# tbg-1 (Tubulin gamma chain) in Caenorhabditis elegans

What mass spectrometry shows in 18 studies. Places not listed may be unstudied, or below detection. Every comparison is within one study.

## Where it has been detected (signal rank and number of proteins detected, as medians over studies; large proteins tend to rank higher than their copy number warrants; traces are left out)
gonad | rank 1200 of 2500 (1 study)
whole organism | rank 1700 of 4800 (4 studies, 1500 to 3100)
whole animal | rank 1900 of 5000 (3 studies, 1600 to 2100)
young adult | rank 2100 of 5200 (2 studies, 1700 to 2400)
whole body | rank 2100 of 5200 (5 studies, 1400 to 3700)
L4 larva | rank 2600 of 6000 (1 study)

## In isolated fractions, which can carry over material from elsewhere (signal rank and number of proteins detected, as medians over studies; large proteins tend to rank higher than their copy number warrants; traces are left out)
whole animal, insoluble fraction | rank 840 of 3900 (1 study)

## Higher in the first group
insoluble protein aggregates from Caenorhabditis elegans | day 6 vs day 0, wild type | 1.7x (n=3)
insoluble fraction of lysate from non-synchronized hsp-17 deletion Caenorhabditis elegans heated at 37 °C | added Sip1 vs no added chaperone | 2.1x (n=4)
whole adult C. elegans worms | day 15 vs day 1 of adulthood, wild type | 1.5x (n=4)
whole 4-day-old adult Caenorhabditis elegans EG1285 unc-47p::GFP GABAergic reporter worms | 200 µg/mL silica nanoparticles vs water mock control | 1.5x (n=6)

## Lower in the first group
soluble fraction of lysate from non-synchronized hsp-17 deletion Caenorhabditis elegans heated at 37 °C | added Sip1 vs no added chaperone | 3.9x (n=4)
whole adult C. elegans worms | daf-2(e1370) vs wild type, both at day 15 of adulthood | 1.7x (n=4)

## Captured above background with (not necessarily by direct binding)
antiserum co-immunoprecipitations from lysate of mixed-stage Caenorhabditis elegans worms | Sip1 pull-down vs pre-immune serum control, at 20 °C | 2.5x (n=3)
antiserum co-immunoprecipitations from lysate of mixed-stage Caenorhabditis elegans worms | Hsp16.2 pull-down vs pre-immune serum control, at 20 °C | 2.8x (n=3)